# Aedes aegypti 5576570 (Arginine/serine-rich splicing factor) [A0A6I8TMS0]

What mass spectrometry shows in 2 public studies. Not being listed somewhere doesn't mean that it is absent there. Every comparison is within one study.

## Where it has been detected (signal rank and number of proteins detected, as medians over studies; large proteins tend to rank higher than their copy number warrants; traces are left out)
Aag-2 cells (Aedes aegypti with Chikungunya virus)	no. 260 of 1300 (1 study)
Aag-2 cells	no. 280 of 1400 (1 study)
testis (Aedes aegypti with Wolbachia pipientis)	no. 1200 of 2400 (1 study)

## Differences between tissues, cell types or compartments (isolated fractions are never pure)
early embryo vs testis, in Aedes aegypti: quantified only in testis (n=3)